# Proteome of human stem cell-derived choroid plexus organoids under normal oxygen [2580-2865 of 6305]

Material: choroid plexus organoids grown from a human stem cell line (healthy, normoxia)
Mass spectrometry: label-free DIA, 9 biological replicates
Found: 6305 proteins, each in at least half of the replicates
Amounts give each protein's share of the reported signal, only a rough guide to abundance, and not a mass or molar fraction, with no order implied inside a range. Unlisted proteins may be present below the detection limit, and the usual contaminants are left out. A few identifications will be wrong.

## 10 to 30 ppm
ABI2
ACSL4
ACSL5
ACSS3
ADPGK
AHSA1
ALKBH5
ALOX15
APPL1
ARB2A
ARFGAP1
ARG2
ARHGAP1
ARHGDIB
ARHGEF2
ARID3A
ARL1
ATE1
ATG3
ATP11B
ATP6V1D
ATP7B
BAG6
BCCIP
BIRC2
BRCC3
BRD4
BUD31
CALB2
CARM1
CD14
CDC42BPA
CDC42BPB
CDKN2AIPNL
CERS6
CFAP36
CHERP
CHMP4A
CIAO2A
CIAO3
CLEC11A
CLPX
CLUH
COASY
COMMD1
COPS3
CORO2A
COX4I1
COX6C
CPB1
CPPED1
CTR9
CTSS
CTTNBP2NL
CUL5
CUTC
CWC27
DAG1
DCK
DDR2
DDX24
DGKZ
DHCR7
DHFR
DHX30
DIABLO
DIP2B
DNAJA3
DNAJC10
DNM1L
DNTTIP1
DOHH
DTYMK
ECPAS
EDC3
EFNB2
EHD4
EIF2B3
EIF3M
ENO3
ENPP2
EPHX1
ESYT1
EXOSC2
EXOSC8
FAF2
FAM8A1
FHL3
FLOT1
FLRT2
FN3K
FXR2
GBP1
GBP2
GCN1
GGT5
GNE
GNL3
GOLGB1
GOPC
GPHN
GRIPAP1
GRSF1
GTF2F2
HDAC4
HGD
HK2
HKDC1
HLA-B/HLA-C
HM13
HUWE1
IGBP1
IKZF4
INPP5E
INPPL1
IQSEC1
IRF2BP2
IRF3
ITGA4
ITGA5
ITGB4
KIF1B
KLC2
LRRC57
LSM1
LSM14A
LYAR
MAN2A1
MBOAT7
MCM4
METTL14
MGAT2
MIA3
MKI67
MMAB
MMP1
MRPL10
MRPL27
MRPL3
MRPL49
MRRF
MTIF2
MTMR1
MTREX
MVB12A
MVK
NBEAL2
NCBP3
NDUFS3
NFYC
NIFK
NLE1
NOL4L
NOP16
NOP53
NPTN
NRAS/HRAS
NUDT16
NUDT4
NUP155
NUP205
OSBP2
OSGEP
OXSM
P4HTM
PALM2AKAP2
PARS2
PCIF1
PDE12
PDE4DIP
PDXDC1
PDXP
PEG10
PES1
PFDN4
PFDN6
PGAM5
PIN4
PIP4K2A/PIP4K2B
PKLR
PLA2G2A
PLAA
POLG
POLR2C
POLR2F
PRAF2
PREPL
PRKAG1
PRKCA
PRKCI
PRKRA
PRPF31
PRPF6
PSMG2
PTK2
PTPRA
PTPRB
PTPRG
PTPRZ1
PVR
RAB34
RALBP1
RANBP2
RBM14
RBMS1
RBPJ
RCN2
RENBP
RIGI
RNF2
RNF20
RNF40
RPL37
RPP30
RPS6KA3
RPUSD2
RRAGB/RRAGA
RSBN1L
SCFD1
SCGN
SCO1
SEC24A
SEMA3C
SEMA4B
SLC44A1
SLC4A1AP
SMAP2
SMARCB1
SMG1
SMG9
SMPD1
SNRPC
SOD3
SORL1
SPINT1
SRPK2
SRPX2
STAM
STAMBP
STRA6
STUB1
STXBP1
STXBP6
SUMF1
SUMO2
SUPT5H
SYAP1
TAB1
TAX1BP3
TBL1XR1
TBL2
TCEAL4
THBS1
THOC6
THUMPD1
TIPRL
TMED10
TMED7
TOM1L2
TOMM22
TPPP
TRAPPC1
TRIM2
TRIM26
TRIP11
TRIR
TRMT11
TRMT6
TSG101
U2SURP
UBE3A
UBQLN4
UBR4
UBXN4
UMPS
VPS11
VPS45
WDR44
WDR48
XIAP
ZC3H11A
ZNF148
ZNF428
ZNF469
ZNRD2
ZPR1